Title: Drosophila melanogaster GEO08953p1 (Dmel\CG17472)

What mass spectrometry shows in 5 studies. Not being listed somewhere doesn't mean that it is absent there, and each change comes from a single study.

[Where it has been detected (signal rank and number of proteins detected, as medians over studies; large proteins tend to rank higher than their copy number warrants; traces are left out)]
- male accessory gland; rank 19 of 1500 (1 study)
- female reproductive tract; rank 36 of 1700 (1 study)
- whole body; rank 430 of 4300 (2 studies, 270 to 580)
- testis; rank 2100 of 5700 (1 study)

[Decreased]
- P. entomophila infection (6 h) vs uninfected, in dissected guts of adult male Drosophila melanogaster: 3.3× (n=5)
- P. entomophila infection (16 h) vs uninfected, in dissected guts of adult male Drosophila melanogaster: 3.3× (n=5)